== Arabidopsis thaliana AIG2B (Protein AIG2 B) ==

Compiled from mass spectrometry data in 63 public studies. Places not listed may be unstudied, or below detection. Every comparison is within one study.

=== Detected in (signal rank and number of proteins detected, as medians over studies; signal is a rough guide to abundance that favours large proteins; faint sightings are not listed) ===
leaf epidermis (Arabidopsis thaliana with Fusarium graminearum)  no. 420 of 3600 (1 study)
leaf epidermis  no. 490 of 3700 (1 study)
whole plant  no. 670 of 4600 (5 studies, 420 to 1100)
leaf  no. 620 of 2300 (14 studies, middle half 350 to 820)
leaf trichomes  no. 440 of 940 (1 study)
cell suspension culture  no. 1000 of 4800 (1 study)
seedling  no. 1000 of 4000 (17 studies, middle half 710 to 1800)
rosette  no. 940 of 3100 (4 studies, 470 to 1400)
seed  no. 1100 of 4600 (2 studies, 650 to 1600)
dry seed  no. 1100 of 2800 (1 study)
shoot  no. 1600 of 4400 (5 studies, 860 to 2600)
seedling (Arabidopsis thaliana with Actinacidiphila cocklensis)  no. 1200 of 2400 (1 study)
root  no. 1900 of 5700 (6 studies, 410 to 3300)
cultured cells  no. 1500 of 3500 (3 studies, 610 to 1700)
seedling (Arabidopsis thaliana with Actinacidiphila bryophytorum)  no. 1400 of 2400 (1 study)

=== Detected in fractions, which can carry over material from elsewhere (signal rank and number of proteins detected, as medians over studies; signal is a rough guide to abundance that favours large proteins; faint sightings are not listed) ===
hypocotyl, cytosol  no. 220 of 2900 (1 study)
leaf, apoplastic fluid  no. 210 of 1300 (1 study)
leaf, thylakoid membranes  no. 280 of 2000 (1 study)
cell suspension culture, soluble fraction  no. 580 of 6000 (1 study)
leaf apoplast, apoplastic fluid (Arabidopsis thaliana with Albugo laibachii)  no. 400 of 2000 (1 study)
chloroplasts  no. 540 of 3700 (1 study)
leaf apoplast, apoplastic fluid  no. 350 of 1400 (2 studies, 240 to 460)
leaf, membranes  no. 520 of 2600 (1 study)
seed, monosomes  no. 910 of 6300 (1 study)
leaf apoplast, apoplastic fluid (Arabidopsis thaliana with Albugo candida)  no. 540 of 2000 (1 study)
seed, polysomes  no. 1400 of 5300 (1 study)

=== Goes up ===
Arabidopsis thaliana suspension cell cultures | phosphate vs phosphite | 1.8× (n=4)
seeds of Arabidopsis thaliana Col-0 | 72 h vs 48 h after imbibition | 2.2× (n=3)
seeds of Arabidopsis thaliana accession Cvi-0 vs seeds of Arabidopsis thaliana accession Col-0 | Cvi-0 vs Col-0, imbibed seeds, monosomal fraction | 2.5× (n=3)
seedlings of Arabidopsis thaliana Col-0 | 150 mM NaCl for 2 days vs untreated, in Col-0 | 2.1× (n=3)
12-day-old Arabidopsis thaliana seedlings | snap33-1 mutant vs wild type | 1.9× (n=3)
6-day-old Arabidopsis thaliana Col-0 seedlings | lincomycin vs untreated, in Col-0 | 2.1× (n=3)
Arabidopsis thaliana Col-0 plants | carbon starvation vs control with carbon | 1.6× (n=4)
Arabidopsis thaliana Col-0 plants | nitrogen starvation vs control with nitrogen | 2.1× (n=4)
Arabidopsis thaliana plants | nitrogen starvation vs control with nitrogen, in atg5 knockout | 1.9× (n=4)
Arabidopsis thaliana plants | carbon starvation vs control with carbon, in atg7 knockout | 1.5× (n=4); this study has 3 more such comparisons

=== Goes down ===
Arabidopsis thaliana suspension cell cultures | phosphite vs phosphate-starved | 1.8× (n=4)
leaves of hydroponically grown Arabidopsis thaliana plants carrying dexamethasone-inducible Agrobacterium ipt (DEX:IPT) | cold (5 °C, 7 days) in the dark vs 20 °C at standard light, both with dexamethasone | 1.6×
seeds of Arabidopsis thaliana accession Col-0 | imbibed (48 h) vs freshly harvested seeds, polysomal fraction | 5.9× (n=3)